# Arpc1a, Actin-related protein 2/3 complex subunit 1A in Mus musculus (entries 1 to 188 of 376)

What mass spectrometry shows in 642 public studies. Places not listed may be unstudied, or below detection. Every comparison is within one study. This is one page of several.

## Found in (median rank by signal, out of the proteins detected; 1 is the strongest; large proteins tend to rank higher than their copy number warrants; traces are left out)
- midbrain | no. 190 of 5100 (1 study)
- kidney glomerulus | no. 280 of 8800 (1 study)
- cultured hippocampal neurons | no. 220 of 4400 (1 study)
- cortico-hippocampal neurons | no. 220 of 3800 (1 study)
- glomeruli | no. 370 of 9700 (1 study)
- dentate gyrus | no. 230 of 3800 (2 studies, 170 to 290)
- hippocampal neurons | no. 330 of 7300 (2 studies, 170 to 490)
- hippocampus | no. 250 of 4100 (48 studies, middle half 190 to 400)
- spinal cord stem cell cultures | no. 310 of 4900 (1 study)
- blood myeloid cells | no. 360 of 6000 (1 study)
- primary neurons | no. 330 of 5000 (2 studies, 300 to 360)
- cortex | no. 300 of 3400 (4 studies, 180 to 2100)
- forebrain excitatory neurons | no. 360 of 4700 (1 study)
- corpus callosum | no. 380 of 5100 (2 studies, 280 to 490)
- striatum | no. 410 of 4700 (11 studies, middle half 320 to 530)
- brain | no. 400 of 4400 (46 studies, middle half 290 to 490)
- thalamus | no. 440 of 5200 (2 studies, 390 to 490)
- cerebral cortex | no. 410 of 4400 (16 studies, middle half 290 to 480)
- lens fiber cells | no. 300 of 2300 (1 study)
- prefrontal cortex | no. 480 of 5600 (4 studies, 360 to 650)
- medial prefrontal cortex | no. 320 of 2400 (1 study)
- mixed forebrain culture | no. 390 of 3300 (1 study)
- cortical neurons | no. 470 of 4900 (9 studies, middle half 430 to 590)
- kidney tubules | no. 620 of 6100 (2 studies, 600 to 630)
- nucleus accumbens | no. 330 of 1700 (4 studies, 110 to 600)
- motor cortex | no. 380 of 2100 (1 study)
- hippocampal CA pyramidal cell layer | no. 510 of 3800 (1 study)
- glomerulus | no. 540 of 4200 (5 studies, 400 to 1200)
- neocortex | no. 600 of 5100 (1 study)
- caudate putamen | no. 330 of 1500 (1 study)
- cortical neurons (Mus musculus with West Nile virus) | no. 620 of 4800 (1 study)
- embryonic cerebral cortex | no. 710 of 6200 (2 studies, 490 to 930)
- cerebellum | no. 540 of 3500 (12 studies, middle half 340 to 690)
- cortical astrocytes | no. 750 of 6500 (1 study)
- lens | no. 520 of 3100 (2 studies, 490 to 550)
- nucleus pulposus | no. 610 of 4300 (1 study)
- paw skin | no. 780 of 6900 (2 studies, 600 to 970)
- dentate gyrus granule cell layer | no. 590 of 3700 (1 study)
- Purkinje cells | no. 520 of 2600 (1 study)
- neuroblastoma tumor | no. 940 of 8200 (2 studies, 740 to 1100)
- hypothalamus | no. 660 of 3900 (9 studies, middle half 520 to 820)
- somites | no. 920 of 7500 (1 study)
- frontal cortex | no. 690 of 4200 (3 studies, 650 to 860)
- cardiac outflow tract | no. 860 of 6200 (1 study)
- anterior presomitic mesoderm | no. 940 of 7500 (1 study)
- podocytes | no. 820 of 5500 (2 studies, 170 to 1500)
- pancreatic islets | no. 840 of 5700 (6 studies, 240 to 940)
- medial forebrain bundle | no. 430 of 1500 (1 study)
- cortical thymic epithelial cells | no. 640 of 2900 (1 study)
- MIN6 cells | no. 910 of 5600 (2 studies, 410 to 1400)
- brainstem | no. 850 of 5000 (2 studies, 740 to 960)
- saliva | no. 640 of 2700 (1 study)
- ventral mesencephalon | no. 480 of 1500 (1 study)
- stomach | no. 1100 of 7700 (3 studies, 1100 to 1200)
- retina | no. 790 of 3800 (12 studies, middle half 740 to 920)
- neural progenitor cells | no. 640 of 2400 (3 studies, 630 to 1600)
- posterior presomitic mesoderm | no. 1100 of 7400 (1 study)
- head | no. 1000 of 5800 (1 study)
- olfactory bulb | no. 820 of 3600 (3 studies, 380 to 960)
- spinal cord | no. 780 of 3300 (5 studies, 360 to 950)
- gastric epithelial cells | no. 920 of 4400 (1 study)
- retinal progenitor cells | no. 980 of 4700 (1 study)
- spinal cord neural stem cells | no. 1000 of 5400 (1 study)
- neural retina | no. 1100 of 6200 (2 studies, 1100 to 1200)
- kidney | no. 1000 of 5100 (27 studies, middle half 780 to 1300)
- inhibitory forebrain neurons | no. 900 of 3800 (1 study)
- ventral tegmental area | no. 870 of 3200 (1 study)
- peripheral nerve | no. 860 of 2900 (1 study)
- tear fluid | no. 580 of 1300 (2 studies, 520 to 650)
- tail tendon | no. 780 of 2300 (1 study)
- small intestine | no. 1300 of 6000 (2 studies, 1100 to 1500)
- thymus | no. 1500 of 7800 (3 studies, 970 to 1900)
- heart left ventricle | no. 1100 of 4600 (4 studies, 970 to 1200)
- cornea | no. 560 of 1100 (1 study)
- embryo head | no. 1500 of 7400 (1 study)
- mesangial cells | no. 1000 of 3500 (1 study)
- right atrium | no. 1300 of 5500 (2 studies, 980 to 1600)
- forebrain | no. 1200 of 4700 (2 studies, 400 to 2000)
- B16 cells | no. 1400 of 5600 (1 study)
- cerebral microvessels | no. 880 of 2300 (1 study)
- left atrium | no. 1300 of 5300 (2 studies, 1100 to 1600)
- skin | no. 950 of 2600 (4 studies, 540 to 1400)
- AML12 cells | no. 1200 of 4100 (3 studies, 1100 to 1200)
- large intestine | no. 1600 of 7300 (1 study)
- muscle stem cells | no. 1500 of 5900 (2 studies, 220 to 2700)
- hippocampal slice culture | no. 800 of 1800 (1 study)
- intestinal epithelial cells | no. 1600 of 7300 (1 study)
- bone marrow | no. 1700 of 7600 (2 studies, 1600 to 1800)
- neural stem cells | no. 1200 of 4000 (3 studies, 730 to 1800)
- colon (Mus musculus with Citrobacter rodentium) | no. 1400 of 4700 (1 study)
- muscle | no. 1200 of 3500 (2 studies, 660 to 1700)
- lung | no. 1500 of 5700 (18 studies, middle half 1400 to 1800)
- embryo | no. 1500 of 5400 (2 studies, 1000 to 2000)
- astrocytes | no. 1700 of 6800 (2 studies, 1000 to 2400)
- suprachiasmatic nucleus | no. 800 of 1500 (1 study)
- sciatic nerve | no. 1500 of 5500 (6 studies, 1300 to 2200)
- NSC-34 cells | no. 1700 of 6300 (1 study)
- heart | no. 1300 of 3900 (29 studies, middle half 1100 to 1600)
- pancreatic epithelial cells | no. 1600 of 5400 (1 study)
- left ventricle | no. 1500 of 4900 (4 studies, 930 to 2100)
- spleen B cells | no. 1600 of 5900 (2 studies, 1400 to 1800)
- cardiomyocytes | no. 1600 of 5800 (2 studies, 1100 to 2200)
- pancreas | no. 1900 of 7400 (2 studies, 1800 to 2000)
- circle of Willis | no. 1400 of 4000 (1 study)
- jejunum | no. 1600 of 5400 (3 studies, 1200 to 2300)
- thoracic aorta | no. 2000 of 7900 (1 study)
- soleus muscle | no. 1600 of 4900 (4 studies, 1100 to 1700)
- cortical cultures | no. 1400 of 4200 (1 study)
- glomerular endothelial cells | no. 1400 of 4000 (1 study)
- spleen | no. 1900 of 7000 (10 studies, middle half 1600 to 2200)
- femur | no. 1400 of 3700 (2 studies, 820 to 1900)
- gastrocnemius muscle | no. 1400 of 3800 (4 studies, 970 to 1800)
- liver | no. 1600 of 4900 (77 studies, middle half 1300 to 2000)
- quadriceps muscle | no. 1300 of 3100 (3 studies, 1300 to 1800)
- Paneth cells (Mus musculus with Salmonella enterica) | no. 1600 of 4600 (1 study)
- hepatocytes | no. 1900 of 6600 (3 studies, 1400 to 2800)
- intestine | no. 1800 of 6000 (4 studies, 1100 to 3000)
- kidney cortex | no. 970 of 1700 (1 study)
- lymph node T cells | no. 2000 of 7000 (1 study)
- Paneth cells | no. 1600 of 4600 (1 study)
- splenic red pulp macrophages | no. 2000 of 6400 (1 study)
- right ventricle | no. 1700 of 4900 (3 studies, 980 to 2000)
- Neuro-2a cells | no. 2100 of 6900 (3 studies, 1600 to 2300)
- blood plasma | no. 1200 of 2400 (1 study)
- mIMCD-3 cells | no. 1800 of 5100 (2 studies, 1300 to 2200)
- activated B cells | no. 2200 of 7800 (2 studies, 2000 to 2400)
- muscle-tendon junction | no. 1500 of 3400 (1 study)
- hippocampal graft (Homo sapiens with Mus musculus) | no. 2200 of 7600 (1 study)
- CD4+ T cells | no. 2100 of 7100 (7 studies, 1900 to 3400)
- iKras PDAC cells | no. 1800 of 5100 (1 study)
- colon | no. 2000 of 6100 (6 studies, 1300 to 4100)
- calvaria | no. 1700 of 4600 (1 study)
- small cell lung cancer cells | no. 1900 of 5700 (1 study)
- marginal zone B cells | no. 1800 of 4900 (1 study)
- splenic marginal zone B cells | no. 1800 of 4900 (1 study)
- activated CD4+ T cells | no. 1800 of 4600 (2 studies, 1300 to 2300)
- gonadal adipose tissue | no. 2100 of 6400 (1 study)
- cortical cultures (Mus musculus with Human alphaherpesvirus 1) | no. 1700 of 4100 (1 study)
- preCFU-E bone marrow progenitors | no. 1700 of 4400 (1 study)
- pelvis | no. 2100 of 6100 (1 study)
- diaphragm | no. 2100 of 6100 (1 study)
- alveolar type 2 cells | no. 1700 of 3700 (1 study)
- oocytes | no. 1600 of 3700 (3 studies, 1500 to 2300)
- primary hepatocytes | no. 1900 of 4900 (2 studies, 1700 to 2100)
- subcutaneous white adipose tissue | no. 2100 of 5900 (2 studies)
- reticulocytes | no. 1200 of 2000 (1 study)
- forearm bone | no. 2200 of 6400 (1 study)
- submandibular gland | no. 1700 of 3900 (1 study)
- full-grown oocytes | no. 1600 of 3400 (1 study)
- oocytes and preimplantation embryos | no. 1500 of 2600 (1 study)
- Th2 cells | no. 2400 of 7200 (2 studies, 1900 to 3000)
- urine | no. 1300 of 2000 (1 study)
- embryonic stem cells | no. 2100 of 5000 (24 studies, middle half 1700 to 2500)
- B cells | no. 2400 of 6800 (2 studies, 1700 to 3100)
- spermatogonia | no. 2300 of 5900 (2 studies, 2000 to 2500)
- brain endothelial cells | no. 1900 of 4300 (5 studies, 1400 to 2200)
- forepaw | no. 1700 of 3500 (1 study)
- subcutaneous adipose tissue | no. 2800 of 8700 (1 study)
- lung neutrophils | no. 1900 of 4000 (2 studies, 1700 to 2100)
- CD8+ T cells | no. 2500 of 6800 (10 studies, middle half 2200 to 3000)
- bone marrow pro/pre-B cells | no. 1900 of 4200 (1 study)
- morula | no. 2000 of 4300 (2 studies, 1900 to 2000)
- aorta | no. 2000 of 4400 (3 studies, 1800 to 3000)
- blood basophils | no. 1800 of 3700 (1 study)
- skeletal muscle | no. 1800 of 3700 (10 studies, middle half 1600 to 2200)
- sperm | no. 2100 of 4600 (2 studies, 2000 to 2200)
- spermatocytes | no. 2600 of 7000 (1 study)
- T cells | no. 2400 of 6100 (3 studies, 2000 to 2800)
- tendon | no. 1900 of 3600 (1 study)
- kidney (Mus musculus with Mouse kidney parvovirus) | no. 1400 of 2100 (1 study)
- naive CD4+ T cells | no. 1900 of 3800 (3 studies, 370 to 2300)
- MutuDC cells | no. 2500 of 6400 (1 study)
- microglia | no. 2400 of 6000 (9 studies, middle half 2200 to 2600)
- reprogrammed hepatocytes | no. 2000 of 3800 (1 study)
- ovary | no. 2600 of 6900 (2 studies, 2400 to 2900)
- gastruloids | no. 2300 of 5000 (1 study)
- cytotoxic T cells | no. 2600 of 6600 (5 studies, 2600 to 3700)
- bone marrow neutrophils | no. 2100 of 4100 (2 studies, 1700 to 2500)
- visceral adipose tissue | no. 2600 of 6300 (2 studies, 2500 to 2700)
- late 1-cell embryo | no. 2400 of 5200 (2 studies, 2200 to 2500)
- γδT17 cells | no. 2500 of 6100 (1 study)
- cultured microglia | no. 2700 of 7000 (1 study)
- round spermatids | no. 2600 of 6100 (2 studies, 2200 to 2900)
- cecum | no. 2100 of 4200 (1 study)
- late 2-cell embryo | no. 2400 of 5200 (2 studies, 2100 to 2700)
- small intestine epithelium | no. 2200 of 4200 (2 studies, 1500 to 2800)
- heart infarct border zone | no. 1800 of 2900 (1 study)
- spinal cord macrophages | no. 3100 of 8400 (1 study)